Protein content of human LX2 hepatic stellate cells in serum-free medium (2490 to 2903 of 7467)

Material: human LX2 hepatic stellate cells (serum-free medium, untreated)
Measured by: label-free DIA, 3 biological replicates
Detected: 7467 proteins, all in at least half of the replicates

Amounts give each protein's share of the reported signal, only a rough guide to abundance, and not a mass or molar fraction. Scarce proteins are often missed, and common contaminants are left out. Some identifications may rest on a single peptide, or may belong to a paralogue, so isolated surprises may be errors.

rank,symbol,description,share (ppm),seen in
2490,PARN,Poly(A)-specific ribonuclease PARN,57,3/3
2491,RAB8B,Ras-related protein Rab-8B,57,3/3
2492,SRC,Proto-oncogene tyrosine-protein kinase Src,57,3/3
2493,IQGAP3,Ras GTPase-activating-like protein IQGAP3,57,3/3
2494,ITM2C,Integral membrane protein 2C,57,3/3
2495,RNF114,E3 ubiquitin-protein ligase RNF114,57,3/3
2496,H2AC4,Histone H2A type 1-B/E,57,3/3
2497,RAB9A,Ras-related protein Rab-9A,56,3/3
2498,PPFIA1,Liprin-alpha-1,56,3/3
2499,ACAD8,"Isobutyryl-CoA dehydrogenase, mitochondrial",56,3/3
2500,DNAJC13,DnaJ homolog subfamily C member 13,56,3/3
2501,PTBP2,Polypyrimidine tract-binding protein 2,56,3/3
2502,STAG2,Cohesin subunit SA-2,56,3/3
2503,DIABLO,Diablo IAP-binding mitochondrial protein,56,3/3
2504,MAPT,Microtubule-associated protein tau,56,3/3
2505,YJU2,Splicing factor YJU2,56,3/3
2506,PSMA4,Proteasome subunit alpha type-4,56,3/3
2507,DDX46,Probable ATP-dependent RNA helicase DDX46,56,3/3
2508,RBFOX2,RNA binding protein fox-1 homolog 2,56,3/3
2509,WRN,Bifunctional 3'-5' exonuclease/ATP-dependent helicase WRN,56,3/3
2510,HSPA4L,Heat shock 70 kDa protein 4L,56,3/3
2511,ATP11C,Phospholipid-transporting ATPase IG,56,3/3
2512,CYSTM1,Cysteine-rich and transmembrane domain-containing protein 1,56,3/3
2513,RETREG3,Reticulophagy regulator 3,56,3/3
2514,SDF2L1,Stromal cell-derived factor 2-like protein 1,56,3/3
2515,GALM,Galactose mutarotase,56,3/3
2516,MRPL47,Large ribosomal subunit protein uL29m,56,3/3
2517,COPE,Coatomer subunit epsilon,56,3/3
2518,WASHC5,WASH complex subunit 5,56,3/3
2519,POM121C,Nuclear envelope pore membrane protein POM 121C,56,3/3
2520,MAPKAPK2,MAP kinase-activated protein kinase 2,56,3/3
2521,TIMM21,Mitochondrial import inner membrane translocase subunit Tim21,56,3/3
2522,TPD52,Tumor protein D52,56,3/3
2523,DDX47,Probable ATP-dependent RNA helicase DDX47,56,3/3
2524,NCOR2,Nuclear receptor corepressor 2,56,3/3
2525,CNOT9,CCR4-NOT transcription complex subunit 9,56,3/3
2526,CLASP2,CLIP-associating protein 2,56,3/3
2527,ASPSCR1,Tether containing UBX domain for GLUT4,56,3/3
2528,VPS16,Vacuolar protein sorting-associated protein 16 homolog,56,3/3
2529,DOCK10,Dedicator of cytokinesis protein 10,56,3/3
2530,VPS41,Vacuolar protein sorting-associated protein 41 homolog,56,3/3
2531,KIF11,Kinesin-like protein KIF11,56,3/3
2532,STX5,Syntaxin-5,55,3/3
2533,PDCL3,Phosducin-like protein 3,55,3/3
2534,LARP7,La-related protein 7,55,3/3
2535,REXO1,RNA exonuclease 1 homolog,55,3/3
2536,CTTNBP2NL,CTTNBP2 N-terminal-like protein,55,3/3
2537,ZPR1,Zinc finger protein ZPR1,55,3/3
2538,LRWD1,Leucine-rich repeat and WD repeat-containing protein 1,55,3/3
2539,NUP37,Nucleoporin Nup37,55,3/3
2540,TTYH3,Protein tweety homolog 3,55,3/3
2541,TERF2IP,Telomeric repeat-binding factor 2-interacting protein 1,55,3/3
2542,STAM2,Signal transducing adapter molecule 2,55,3/3
2543,CAB39,Calcium-binding protein 39,55,3/3
2544,SRPK1,SRSF protein kinase 1,55,3/3
2545,MRPL48,Large ribosomal subunit protein mL48,55,3/3
2546,SLC25A23,Mitochondrial adenyl nucleotide antiporter SLC25A23,55,3/3
2547,TOR4A,Torsin-4A,55,3/3
2548,UBE2J1,Ubiquitin-conjugating enzyme E2 J1,55,3/3
2549,SYAP1,Synapse-associated protein 1,55,3/3
2550,DOCK9,Dedicator of cytokinesis protein 9,55,3/3
2551,ATP13A1,Endoplasmic reticulum transmembrane helix translocase,55,3/3
2552,PYGO2,Pygopus homolog 2,55,3/3
2553,ADGRE5,Adhesion G protein-coupled receptor E5,54,3/3
2554,SARM1,NAD(+) hydrolase SARM1,54,3/3
2555,COL6A2,Collagen alpha-2(VI) chain,54,3/3
2556,CHD4,Chromodomain-helicase-DNA-binding protein 4,54,3/3
2557,TMTC3,Protein O-mannosyl-transferase TMTC3,54,3/3
2558,ABCF3,ATP-binding cassette sub-family F member 3,54,3/3
2559,BLM,RecQ-like DNA helicase BLM,54,3/3
2560,CEP41,Centrosomal protein of 41 kDa,54,3/3
2561,PRIM1,DNA primase small subunit,54,3/3
2562,SRP54,Signal recognition particle subunit SRP54,54,3/3
2563,LYRM7,Complex III assembly factor LYRM7,54,3/3
2564,NDUFA12,NADH dehydrogenase [ubiquinone] 1 alpha subcomplex subunit 12,54,3/3
2565,HERC2,E3 ubiquitin-protein ligase HERC2,54,3/3
2566,VAMP7,Vesicle-associated membrane protein 7,54,3/3
2567,SRP19,Signal recognition particle 19 kDa protein,54,3/3
2568,KIF1B,Kinesin-like protein KIF1B,54,3/3
2569,CSTF3,Cleavage stimulation factor subunit 3,54,3/3
2570,RACGAP1,Rac GTPase-activating protein 1,54,3/3
2571,INPPL1,"Phosphatidylinositol 3,4,5-trisphosphate 5-phosphatase 2",54,3/3
2572,RIPK1,Receptor-interacting serine/threonine-protein kinase 1,54,3/3
2573,MSRA,Mitochondrial peptide methionine sulfoxide reductase,54,3/3
2574,GINS3,DNA replication complex GINS protein PSF3,54,3/3
2575,YME1L1,ATP-dependent zinc metalloprotease YME1L1,54,3/3
2576,MRPL13,Large ribosomal subunit protein uL13m,54,3/3
2577,VPS28,Vacuolar protein sorting-associated protein 28 homolog,54,3/3
2578,TBC1D17,TBC1 domain family member 17,54,3/3
2579,HOMER3,Homer protein homolog 3,54,3/3
2580,PPM1F,Protein phosphatase 1F,54,3/3
2581,RPAP3,RNA polymerase II-associated protein 3,54,3/3
2582,FRYL,Protein furry homolog-like,54,3/3
2583,ADK,Adenosine kinase,54,3/3
2584,NME2P1,Putative nucleoside diphosphate kinase,54,3/3
2585,HIP1,Huntingtin-interacting protein 1,53,3/3
2586,RNF40,E3 ubiquitin-protein ligase BRE1B,53,3/3
2587,NOSIP,Nitric oxide synthase-interacting protein,53,3/3
2588,LAMB2,Laminin subunit beta-2,53,3/3
2589,TYMS,Thymidylate synthase,53,3/3
2590,GAA,Lysosomal alpha-glucosidase,53,3/3
2591,CHTOP,Chromatin target of PRMT1 protein,53,3/3
2592,SACS,Sacsin,53,3/3
2593,SNF8,Vacuolar-sorting protein SNF8,53,3/3
2594,CASK,Peripheral plasma membrane protein CASK,53,3/3
2595,TSC22D2,TSC22 domain family protein 2,53,3/3
2596,TBL2,Transducin beta-like protein 2,53,3/3
2597,SDC4,Syndecan-4,53,3/3
2598,SPAG7,Sperm-associated antigen 7,53,3/3
2599,ARHGEF10,Rho guanine nucleotide exchange factor 10,53,3/3
2600,CCDC22,Coiled-coil domain-containing protein 22,53,3/3
2601,RRP12,RRP12-like protein,53,3/3
2602,FADD,FAS-associated death domain protein,53,3/3
2603,MPI,Mannose-6-phosphate isomerase,53,3/3
2604,SPATA20,Spermatogenesis-associated protein 20,53,3/3
2605,MAD1L1,Mitotic spindle assembly checkpoint protein MAD1,53,3/3
2606,PSMD7,26S proteasome non-ATPase regulatory subunit 7,53,3/3
2607,EFL1,Elongation factor-like GTPase 1,53,3/3
2608,LUZP1,Leucine zipper protein 1,53,3/3
2609,MORC3,MORC family CW-type zinc finger protein 3,53,3/3
2610,KNSTRN,Small kinetochore-associated protein,53,3/3
2611,MIF4GD,MIF4G domain-containing protein,53,3/3
2612,RHOB,Rho-related GTP-binding protein RhoB,53,3/3
2613,PGGT1B,Geranylgeranyl transferase type-1 subunit beta,53,3/3
2614,PRC1,Protein regulator of cytokinesis 1,53,3/3
2615,DBR1,Lariat debranching enzyme,52,3/3
2616,UNC119B,Protein unc-119 homolog B,52,3/3
2617,GMDS,"GDP-mannose 4,6 dehydratase",52,3/3
2618,NDUFS2,"NADH dehydrogenase [ubiquinone] iron-sulfur protein 2, mitochondrial",52,3/3
2619,TBL1XR1,F-box-like/WD repeat-containing protein TBL1XR1,52,3/3
2620,TMEM97,Sigma intracellular receptor 2,52,3/3
2621,CHAMP1,Chromosome alignment-maintaining phosphoprotein 1,52,3/3
2622,AKT1,RAC-alpha serine/threonine-protein kinase,52,3/3
2623,PIMREG,Protein PIMREG,52,3/3
2624,OGA,Protein O-GlcNAcase,52,3/3
2625,EIF1,Eukaryotic translation initiation factor 1,52,3/3
2626,ISY1,Pre-mRNA-splicing factor ISY1 homolog,52,3/3
2627,PCIF1,mRNA (2'-O-methyladenosine-N(6)-)-methyltransferase,52,3/3
2628,ELP3,Elongator complex protein 3,52,3/3
2629,WASH2P,WAS protein family homolog 2,52,3/3
2630,SSU72,RNA polymerase II subunit A C-terminal domain phosphatase SSU72,52,3/3
2631,FRMPD4,FERM and PDZ domain-containing protein 4,52,3/3
2632,RWDD4,RWD domain-containing protein 4,52,3/3
2633,RETSAT,"All-trans-retinol 13,14-reductase",52,3/3
2634,ACBD3,Golgi resident protein GCP60,52,3/3
2635,ADAM9,Disintegrin and metalloproteinase domain-containing protein 9,52,3/3
2636,EXOC3,Exocyst complex component 3,52,3/3
2637,RBMS2,"RNA-binding motif, single-stranded-interacting protein 2",52,3/3
2638,RAB33B,Ras-related protein Rab-33B,52,3/3
2639,RBM27,RNA-binding protein 27,52,3/3
2640,WWTR1,WW domain-containing transcription regulator protein 1,52,3/3
2641,SV2A,Synaptic vesicle glycoprotein 2A,52,3/3
2642,FNTA,Protein farnesyltransferase/geranylgeranyltransferase type-1 subunit alpha,52,3/3
2643,FTH1,Ferritin heavy chain,52,3/3
2644,ANKRD13A,Ankyrin repeat domain-containing protein 13A,52,3/3
2645,SEH1L,Nucleoporin SEH1,52,3/3
2646,CCN2,CCN family member 2,52,3/3
2647,POLB,DNA polymerase beta,52,3/3
2648,KLF16,Krueppel-like factor 16,52,3/3
2649,SKIC2,Superkiller complex protein 2,52,3/3
2650,PLAA,Phospholipase A-2-activating protein,52,3/3
2651,SHPK,Sedoheptulokinase,51,3/3
2652,ISOC1,Isochorismatase domain-containing protein 1,51,3/3
2653,UBXN6,UBX domain-containing protein 6,51,3/3
2654,TP53I11,Tumor protein p53-inducible protein 11,51,3/3
2655,TNFAIP2,Tumor necrosis factor alpha-induced protein 2,51,3/3
2656,CDC42EP4,Cdc42 effector protein 4,51,3/3
2657,COL12A1,Collagen alpha-1(XII) chain,51,3/3
2658,USP4,Ubiquitin carboxyl-terminal hydrolase 4,51,3/3
2659,ABHD11,sn-1-specific diacylglycerol lipase ABHD11,51,3/3
2660,DOCK1,Dedicator of cytokinesis protein 1,51,3/3
2661,NEDD4,E3 ubiquitin-protein ligase NEDD4,51,3/3
2662,RPL37A,Large ribosomal subunit protein eL43,51,3/3
2663,SRSF6,Serine/arginine-rich splicing factor 6,51,3/3
2664,CTBP2,C-terminal-binding protein 2,51,3/3
2665,ATP6V0A1,V-type proton ATPase 116 kDa subunit a 1,51,3/3
2666,SUMF2,Inactive C-alpha-formylglycine-generating enzyme 2,51,3/3
2667,CDC73,Parafibromin,51,3/3
2668,UBE4A,Ubiquitin conjugation factor E4 A,51,3/3
2669,PIGK,GPI-anchor transamidase,51,3/3
2670,ALG8,"Dolichyl pyrophosphate Glc1Man9GlcNAc2 alpha-1,3-glucosyltransferase",51,3/3
2671,NDUFA11,NADH dehydrogenase [ubiquinone] 1 alpha subcomplex subunit 11,51,3/3
2672,PEA15,Astrocytic phosphoprotein PEA-15,51,3/3
2673,DUS3L,tRNA-dihydrouridine(47) synthase [NAD(P)(+)]-like,51,3/3
2674,TOM1,Target of Myb1 membrane trafficking protein,51,3/3
2675,XRCC1,DNA repair protein XRCC1,51,3/3
2676,MRPL19,Large ribosomal subunit protein bL19m,51,3/3
2677,NUFIP2,FMR1-interacting protein NUFIP2,51,3/3
2678,TSPAN3,Tetraspanin-3,51,3/3
2679,NCKAP1,Nck-associated protein 1,51,3/3
2680,BOD1L1,Biorientation of chromosomes in cell division protein 1-like 1,51,3/3
2681,GMNN,Geminin,51,3/3
2682,ATG16L1,Autophagy-related protein 16-1,51,3/3
2683,STIM1,Stromal interaction molecule 1,51,3/3
2684,ABI2,Abl interactor 2,51,3/3
2685,NDUFS6,"NADH dehydrogenase [ubiquinone] iron-sulfur protein 6, mitochondrial",51,3/3
2686,MYO1D,Unconventional myosin-Id,50,3/3
2687,FXR1,RNA-binding protein FXR1,50,3/3
2688,MYD88,Myeloid differentiation primary response protein MyD88,50,3/3
2689,PTDSS2,Phosphatidylserine synthase 2,50,3/3
2690,RBM25,RNA-binding protein 25,50,3/3
2691,PPFIBP1,Liprin-beta-1,50,3/3
2692,LRRFIP2,Leucine-rich repeat flightless-interacting protein 2,50,3/3
2693,UBTD2,Ubiquitin domain-containing protein 2,50,3/3
2694,ARMCX3,Armadillo repeat-containing X-linked protein 3,50,3/3
2695,PMVK,Phosphomevalonate kinase,50,3/3
2696,ERAL1,"GTPase Era, mitochondrial",50,3/3
2697,SAP130,Histone deacetylase complex subunit SAP130,50,3/3
2698,P4HTM,Transmembrane prolyl 4-hydroxylase,50,3/3
2699,MPP2,MAGUK p55 subfamily member 2,50,3/3
2700,PYM1,Partner of Y14 and mago,50,3/3
2701,CDC27,Cell division cycle protein 27 homolog,50,3/3
2702,TAOK1,Serine/threonine-protein kinase TAO1,50,3/3
2703,JMJD1C,Probable JmjC domain-containing histone demethylation protein 2C,50,3/3
2704,ERCC6L,DNA excision repair protein ERCC-6-like,50,3/3
2705,CASP1,Caspase-1,50,3/3
2706,CPD,Carboxypeptidase D,50,3/3
2707,RNF25,E3 ubiquitin-protein ligase RNF25,50,3/3
2708,ARAF,Serine/threonine-protein kinase A-Raf,50,3/3
2709,H2AZ1,Histone H2A.Z,50,3/3
2710,GOLGA1,Golgin subfamily A member 1,50,3/3
2711,U2SURP,U2 snRNP-associated SURP motif-containing protein,50,3/3
2712,PRUNE2,Protein prune homolog 2,50,3/3
2713,PANK2,"Pantothenate kinase 2, mitochondrial",50,3/3
2714,COG5,Conserved oligomeric Golgi complex subunit 5,50,3/3
2715,TRAPPC2L,Trafficking protein particle complex subunit 2-like protein,50,3/3
2716,TUBA4A,Tubulin alpha-4A chain,50,2/3
2717,TNFSF4,Tumor necrosis factor ligand superfamily member 4,50,3/3
2718,POLR3C,DNA-directed RNA polymerase III subunit RPC3,50,3/3
2719,IDE,Insulin-degrading enzyme,50,3/3
2720,PLRG1,Pleiotropic regulator 1,50,3/3
2721,KLHDC4,Kelch domain-containing protein 4,49,3/3
2722,SAMD4A,Protein Smaug homolog 1,49,3/3
2723,NEXN,Nexilin,49,3/3
2724,TIMELESS,Protein timeless homolog,49,3/3
2725,NDUFS5,NADH dehydrogenase [ubiquinone] iron-sulfur protein 5,49,3/3
2726,CANT1,Soluble calcium-activated nucleotidase 1,49,3/3
2727,EHBP1,EH domain-binding protein 1,49,3/3
2728,NHLRC2,NHL repeat-containing protein 2,49,3/3
2729,TIA1,Cytotoxic granule associated RNA binding protein TIA1,49,3/3
2730,ATL1,Atlastin-1,49,3/3
2731,CBL,E3 ubiquitin-protein ligase CBL,49,3/3
2732,RUFY2,RUN and FYVE domain-containing protein 2,49,3/3
2733,CDK11B,Cyclin-dependent kinase 11B,49,3/3
2734,CPA4,Carboxypeptidase A4,49,3/3
2735,OXA1L,Mitochondrial inner membrane protein OXA1L,49,3/3
2736,RBM22,Pre-mRNA-splicing factor RBM22,49,3/3
2737,OTUD4,OTU domain-containing protein 4,49,3/3
2738,UBE3C,Ubiquitin-protein ligase E3C,49,3/3
2739,PPP1CC,Serine/threonine-protein phosphatase PP1-gamma catalytic subunit,49,3/3
2740,BET1,BET1 homolog,49,3/3
2741,RNF20,E3 ubiquitin-protein ligase BRE1A,49,3/3
2742,NECTIN2,Nectin-2,49,3/3
2743,TSNAX,Translin-associated protein X,49,3/3
2744,IWS1,Protein IWS1 homolog,49,3/3
2745,TCEA2,Transcription elongation factor A protein 2,49,3/3
2746,TP53BP1,TP53-binding protein 1,49,3/3
2747,BAIAP2,BAR/IMD domain-containing adapter protein 2,49,3/3
2748,PLEKHA2,Pleckstrin homology domain-containing family A member 2,49,3/3
2749,WDR13,WD repeat-containing protein 13,49,3/3
2750,FABP5,Fatty acid-binding protein 5,49,3/3
2751,NDUFV2,"NADH dehydrogenase [ubiquinone] flavoprotein 2, mitochondrial",49,3/3
2752,DVL2,Segment polarity protein dishevelled homolog DVL-2,49,3/3
2753,POLA1,DNA polymerase alpha catalytic subunit,49,3/3
2754,SEC14L2,SEC14-like protein 2,49,3/3
2755,CTDP1,RNA polymerase II subunit A C-terminal domain phosphatase,49,3/3
2756,ROMO1,Reactive oxygen species modulator 1,49,3/3
2757,POLR2H,"DNA-directed RNA polymerases I, II, and III subunit RPABC3",49,3/3
2758,DHX38,Pre-mRNA-splicing factor ATP-dependent RNA helicase PRP16,49,3/3
2759,HDAC3,Histone deacetylase 3,48,3/3
2760,PDE6D,"Retinal rod rhodopsin-sensitive cGMP 3',5'-cyclic phosphodiesterase subunit delta",48,3/3
2761,SMAD2,Mothers against decapentaplegic homolog 2,48,3/3
2762,HNRNPLL,Heterogeneous nuclear ribonucleoprotein L-like,48,3/3
2763,TRAM2,Translocating chain-associated membrane protein 2,48,3/3
2764,BNIP1,Vesicle transport protein SEC20,48,3/3
2765,RGS10,Regulator of G-protein signaling 10,48,3/3
2766,KIF3B,Kinesin-like protein KIF3B,48,3/3
2767,ARFGEF1,Brefeldin A-inhibited guanine nucleotide-exchange protein 1,48,3/3
2768,PPIL4,Peptidyl-prolyl cis-trans isomerase-like 4,48,3/3
2769,DNAJB2,DnaJ homolog subfamily B member 2,48,3/3
2770,SLC25A40,Mitochondrial glutathione transporter SLC25A40,48,3/3
2771,CAMSAP2,Calmodulin-regulated spectrin-associated protein 2,48,3/3
2772,MAGT1,Dolichyl-diphosphooligosaccharide--protein glycosyltransferase subunit MAGT1,48,3/3
2773,MRPL18,Large ribosomal subunit protein uL18m,48,3/3
2774,IFI16,Gamma-interferon-inducible protein 16,48,3/3
2775,EPB41L1,Band 4.1-like protein 1,48,3/3
2776,CRAT,Carnitine O-acetyltransferase,48,3/3
2777,RALY,RNA-binding protein Raly,48,3/3
2778,NUDCD1,NudC domain-containing protein 1,48,3/3
2779,LACTB,"Serine beta-lactamase-like protein LACTB, mitochondrial",48,3/3
2780,STRN4,Striatin-4,48,3/3
2781,ASNS,Asparagine synthetase [glutamine-hydrolyzing],48,3/3
2782,VPS11,Vacuolar protein sorting-associated protein 11 homolog,48,3/3
2783,PSMD10,26S proteasome non-ATPase regulatory subunit 10,48,3/3
2784,RRP1B,Ribosomal RNA processing protein 1 homolog B,48,3/3
2785,TTI2,TELO2-interacting protein 2,48,3/3
2786,COX6B1,Cytochrome c oxidase subunit 6B1,48,3/3
2787,FMNL1,Formin-like protein 1,48,3/3
2788,CCDC9,Coiled-coil domain-containing protein 9,48,3/3
2789,P4HA1,Prolyl 4-hydroxylase subunit alpha-1,48,3/3
2790,TAP2,Antigen peptide transporter 2,48,3/3
2791,CSNK2A1,Casein kinase II subunit alpha,48,3/3
2792,EPS15,Epidermal growth factor receptor substrate 15,48,3/3
2793,ZFYVE16,Zinc finger FYVE domain-containing protein 16,48,3/3
2794,RBMX,"RNA-binding motif protein, X chromosome",48,3/3
2795,ACSL1,Long-chain-fatty-acid--CoA ligase 1,48,3/3
2796,EXOC5,Exocyst complex component 5,48,3/3
2797,CLN6,Ceroid-lipofuscinosis neuronal protein 6,48,3/3
2798,PNPLA6,Patatin-like phospholipase domain-containing protein 6,48,3/3
2799,PRTFDC1,Phosphoribosyltransferase domain-containing protein 1,48,3/3
2800,EIF2B5,Translation initiation factor eIF2B subunit epsilon,48,3/3
2801,QPCTL,Glutaminyl-peptide cyclotransferase-like protein,48,3/3
2802,MPG,DNA-3-methyladenine glycosylase,48,3/3
2803,PTPN21,Tyrosine-protein phosphatase non-receptor type 21,47,3/3
2804,RP2,Protein XRP2,47,3/3
2805,NR3C1,Glucocorticoid receptor,47,3/3
2806,SYVN1,E3 ubiquitin-protein ligase synoviolin,47,3/3
2807,MAN1B1,"Endoplasmic reticulum mannosyl-oligosaccharide 1,2-alpha-mannosidase",47,3/3
2808,ZC3HAV1,Zinc finger CCCH-type antiviral protein 1,47,3/3
2809,SEC24B,Protein transport protein Sec24B,47,3/3
2810,TUSC3,Dolichyl-diphosphooligosaccharide--protein glycosyltransferase subunit TUSC3,47,3/3
2811,ARRB1,Beta-arrestin-1,47,3/3
2812,GSK3A,Glycogen synthase kinase-3 alpha,47,3/3
2813,XPNPEP1,Xaa-Pro aminopeptidase 1,47,3/3
2814,TMF1,TATA element modulatory factor,47,3/3
2815,SLC25A22,Mitochondrial glutamate carrier 1,47,3/3
2816,CYBA,Cytochrome b-245 light chain,47,3/3
2817,RND3,Rho-related GTP-binding protein RhoE,47,3/3
2818,PCID2,PCI domain-containing protein 2,47,3/3
2819,WDR62,WD repeat-containing protein 62,47,3/3
2820,STBD1,Starch-binding domain-containing protein 1,47,3/3
2821,SMARCB1,SWI/SNF-related matrix-associated actin-dependent regulator of chromatin subfamily B member 1,47,3/3
2822,SLC25A29,Mitochondrial basic amino acids transporter,47,3/3
2823,GMEB2,Glucocorticoid modulatory element-binding protein 2,47,3/3
2824,INTS13,Integrator complex subunit 13,47,3/3
2825,ATG5,Autophagy protein 5,47,3/3
2826,ARHGAP29,Rho GTPase-activating protein 29,47,3/3
2827,GRK6,G protein-coupled receptor kinase 6,47,3/3
2828,CRNKL1,Crooked neck-like protein 1,47,3/3
2829,SGTB,Small glutamine-rich tetratricopeptide repeat-containing protein beta,47,3/3
2830,ERCC6,DNA excision repair protein ERCC-6,47,3/3
2831,H2AC11,Histone H2A type 1,47,3/3
2832,IFIT1,Antiviral innate immune response effector IFIT1,47,3/3
2833,EMC6,ER membrane protein complex subunit 6,47,3/3
2834,RRP1,Ribosomal RNA processing protein 1 homolog A,47,3/3
2835,TRIM4,E3 ubiquitin-protein ligase TRIM4,47,3/3
2836,MIEN1,Migration and invasion enhancer 1,47,3/3
2837,STARD3NL,STARD3 N-terminal-like protein,47,3/3
2838,PPP6C,Serine/threonine-protein phosphatase 6 catalytic subunit,47,3/3
2839,GNA12,Guanine nucleotide-binding protein subunit alpha-12,47,3/3
2840,AKAP13,A-kinase anchor protein 13,46,3/3
2841,EPG5,Ectopic P granules protein 5 homolog,46,3/3
2842,PANK4,4'-phosphopantetheine phosphatase,46,3/3
2843,COMMD4,COMM domain-containing protein 4,46,3/3
2844,GOLGA7,Golgin subfamily A member 7,46,3/3
2845,MARK3,MAP/microtubule affinity-regulating kinase 3,46,3/3
2846,NAA35,"N-alpha-acetyltransferase 35, NatC auxiliary subunit",46,3/3
2847,PAK1,Serine/threonine-protein kinase PAK 1,46,3/3
2848,DLC1,Rho GTPase-activating protein 7,46,3/3
2849,ENOPH1,Enolase-phosphatase E1,46,3/3
2850,BRCC3,Lys-63-specific deubiquitinase BRCC36,46,3/3
2851,ECSIT,"Evolutionarily conserved signaling intermediate in Toll pathway, mitochondrial",46,3/3
2852,SIN3A,Paired amphipathic helix protein Sin3a,46,3/3
2853,SERINC1,Serine incorporator 1,46,3/3
2854,TMEM14C,Transmembrane protein 14C,46,3/3
2855,TTC4,Tetratricopeptide repeat protein 4,46,3/3
2856,RABEP1,Rab GTPase-binding effector protein 1,46,3/3
2857,SRRM2,Serine/arginine repetitive matrix protein 2,46,3/3
2858,NCAPH2,Condensin-2 complex subunit H2,46,3/3
2859,IGF2BP3,Insulin-like growth factor 2 mRNA-binding protein 3,46,3/3
2860,STRN3,Striatin-3,46,3/3
2861,BUD31,Protein BUD31 homolog,46,3/3
2862,PCCA,"Propionyl-CoA carboxylase alpha chain, mitochondrial",46,3/3
2863,FILIP1L,Filamin A-interacting protein 1-like,46,3/3
2864,AKT2,RAC-beta serine/threonine-protein kinase,46,3/3
2865,DLGAP4,Disks large-associated protein 4,46,3/3
2866,GALNT1,Polypeptide N-acetylgalactosaminyltransferase 1,46,3/3
2867,CEP135,Centrosomal protein of 135 kDa,46,3/3
2868,SRSF3,Serine/arginine-rich splicing factor 3,46,3/3
2869,ARHGAP35,Rho GTPase-activating protein 35,46,3/3
2870,AUH,"Methylglutaconyl-CoA hydratase, mitochondrial",46,3/3
2871,DCUN1D5,DCN1-like protein 5,46,3/3
2872,PTPN12,Tyrosine-protein phosphatase non-receptor type 12,46,3/3
2873,BUD23,18S rRNA (guanine-N(7))-methyltransferase,46,3/3
2874,ZFR,Zinc finger RNA-binding protein,46,3/3
2875,NSUN4,5-cytosine rRNA methyltransferase NSUN4,46,3/3
2876,ABR,Active breakpoint cluster region-related protein,46,3/3
2877,KIF20A,Kinesin-like protein KIF20A,46,3/3
2878,RAE1,mRNA export factor RAE1,46,3/3
2879,CAMSAP1,Calmodulin-regulated spectrin-associated protein 1,46,3/3
2880,SRP9,Signal recognition particle 9 kDa protein,46,2/3
2881,DCXR,L-xylulose reductase,45,3/3
2882,DIAPH3,Protein diaphanous homolog 3,45,3/3
2883,CHD8,Chromodomain-helicase-DNA-binding protein 8,45,3/3
2884,PI4KA,Phosphatidylinositol 4-kinase alpha,45,3/3
2885,COG1,Conserved oligomeric Golgi complex subunit 1,45,3/3
2886,MTMR2,"Phosphatidylinositol-3,5-bisphosphate 3-phosphatase MTMR2",45,3/3
2887,TOE1,Target of EGR1 protein 1,45,3/3
2888,PPP1R14B,Protein phosphatase 1 regulatory subunit 14B,45,3/3
2889,NUDT1,Oxidized purine nucleoside triphosphate hydrolase,45,3/3
2890,DNAJC1,DnaJ homolog subfamily C member 1,45,3/3
2891,PHLDB1,Pleckstrin homology-like domain family B member 1,45,3/3
2892,TRPV2,Transient receptor potential cation channel subfamily V member 2,45,3/3
2893,CD82,CD82 antigen,45,3/3
2894,IDH3G,"Isocitrate dehydrogenase [NAD] subunit gamma, mitochondrial",45,3/3
2895,SDC1,Syndecan-1,45,3/3
2896,UNG,Uracil-DNA glycosylase,45,3/3
2897,QKI,KH domain-containing RNA-binding protein QKI,45,3/3
2898,FHIP2A,FHF complex subunit HOOK interacting protein 2A,45,3/3
2899,COQ10B,"Coenzyme Q-binding protein COQ10 homolog B, mitochondrial",45,3/3
2900,EIF4G3,Eukaryotic translation initiation factor 4 gamma 3,45,3/3
2901,ALG9,"Alpha-1,2-mannosyltransferase ALG9",45,3/3
2902,H6PD,GDH/6PGL endoplasmic bifunctional protein,45,3/3
2903,COL18A1,Collagen alpha-1(XVIII) chain,45,3/3